# TG 16:0_18:1_20:2

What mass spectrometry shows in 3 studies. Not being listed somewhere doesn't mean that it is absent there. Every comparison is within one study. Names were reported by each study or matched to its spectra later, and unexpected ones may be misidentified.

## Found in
liver (Mus musculus) [2 studies]
C2C12 cells (Mus musculus) [1 study]
brain (Mus musculus) [1 study]
white adipose tissue (Mus musculus) [1 study]
blood plasma (Mus musculus) [1 study]
liver tumor (Mus musculus) [1 study]